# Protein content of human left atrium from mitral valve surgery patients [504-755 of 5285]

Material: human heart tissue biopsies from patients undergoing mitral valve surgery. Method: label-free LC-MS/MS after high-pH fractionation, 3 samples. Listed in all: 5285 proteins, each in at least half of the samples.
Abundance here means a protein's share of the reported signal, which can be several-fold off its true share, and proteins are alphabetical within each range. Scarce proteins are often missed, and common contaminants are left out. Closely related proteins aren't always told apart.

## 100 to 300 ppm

- ABHD10
- ABHD11
- ABI3BP
- ACAD9
- ACSS1
- ACTR3
- ADIRF
- AFM
- AHCY
- AKR7A2
- ALDH1A1
- ANK2
- ANK3
- AOC3
- APOD
- APOE
- ARHGDIA
- ARPC2
- ASAH1
- ATAD1
- ATIC
- ATP1A1
- ATP1B1
- ATP2B4
- ATP5MJ
- AUH
- BAG3
- BDH1
- C1QBP
- C7
- C9
- CACNA2D1
- CAMK2B
- CAP2
- CAPN2
- CAPNS1
- CAPZA2
- CAVIN4
- CBR1
- CD36
- CD59
- CDC42
- CDH13
- CFAP57
- CKAP4
- CLIC1
- CMYA5
- CNDP2
- COL6A6
- COPA
- COQ6
- COQ7
- CORO1C
- COX6A2
- COX7A1
- CPNE3
- CRIP1
- DAG1
- DCTN2
- DCXR
- DDB1
- DDX1
- DEFA1/DEFA3
- DSP
- DTNA
- DUSP3
- DYNLL2
- ECI1
- EEA1
- EEF1D
- EEF1G
- EHD1
- EIF4A2
- EPB41L2
- EPRS1
- ERP44
- F13A1
- FECH
- FHL2
- FIS1
- FLNB
- FSCN1
- FUNDC2
- GBE1
- GCDH
- GDI1
- GLRX
- GNAI2
- GPX3
- GSR
- GYG1
- GYS1
- H1-4
- HIBCH
- HINT2
- HNRNPA1/HNRNPA1L2
- HNRNPA3
- HNRNPC
- HNRNPD
- HRG
- HSD17B4
- HSPA2
- HSPB2
- IDH1
- IMPA1
- ISOC2
- ITGA7
- ITIH1
- ITIH4
- IVD
- KGD4
- KIF5B
- LAMB1
- LAMB2
- LAMC1
- LASP1
- LDHD
- LGALS3
- LIMS1
- LMAN1
- LMCD1
- LMOD1
- LRG1
- LTA4H
- LTBP2
- LYPLAL1
- MCAM
- MCCC2
- MFAP5
- MFGE8
- MFN2
- MLIP
- MLYCD
- MMUT
- MPI
- MT-ATP8
- MTPN
- MTX2
- MUSTN1
- MVP
- MYL9
- MYO1C
- MYOZ2
- NAMPT
- NCAM1
- NCL
- NDUFB3
- NDUFB6
- NDUFB7
- NDUFC2/NDUFC2-KCTD14
- NDUFS4
- NDUFS7
- NPM1
- NQO2
- NRAP
- OCIAD1
- OLA1
- PABPC4
- PALLD
- PAM
- PDGFRB
- PDIA6
- PDLIM7
- PGD
- PHPT1
- PITRM1
- PKP2
- PLS3
- PSMA2
- PSMA3
- PSMA4
- PSMA5
- PSMA6
- PSMA7
- PSMC2
- PSMC3
- PSMC5
- PSMC6
- PSMD1
- PSMD11
- PSMD2
- PSME1
- PTGFRN
- RAB1A
- RAN
- RDH13
- RHOC
- ROCK2
- RPL10A
- RPL15
- RPL4
- RPL5
- RPL6
- RPL7
- RPL7A
- RPL8
- RPLP2
- RPS12
- RPS3
- RPS3A
- RPS9
- RPSA
- RSU1
- RTCB
- RTN4
- S100A13
- S100A4
- SCCPDH
- SELENBP1
- SEPTIN11
- SFN
- SGCB
- SGCD
- SH3BGRL
- SIRT5
- SLC25A5
- SLC25A6
- SMPX
- SMTN
- SNTA1
- SOD2
- SPR
- SPTB
- SYNCRIP
- SYNM
- SYNPO2L
- TGM2
- TLN2
- TOMM70
- TPD52L2
- TPM4
- TPT1
- TRAP1
- TST
- TTR
- TUBA4A
- TUBA8
- TUBB2B
- TUBB6
- TXN
- TXNRD1
- TXNRD2
- UBE2N
- USP14
- USP5
- VAPA
- VAPB
- VTN
- XRCC5
- XRCC6
- YWHAH
- ZYX